Actl6a, Actin like 6A, Cricetulus griseus

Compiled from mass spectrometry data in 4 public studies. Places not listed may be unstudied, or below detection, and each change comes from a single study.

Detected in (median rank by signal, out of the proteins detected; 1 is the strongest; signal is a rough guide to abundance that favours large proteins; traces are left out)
- CHO-K1GS cells | rank 1100 of 4700 (1 study)
- CHO-K1 cells | rank 1100 of 4400 (3 studies, 660 to 1400)
- CHO cells | rank 750 of 1100 (1 study)

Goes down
- stationary phase (168 h) vs exponential growth phase (96 h), in non-antibody-producing CHO-K1GS cells grown in shake-flask culture: 1.6x (n=4)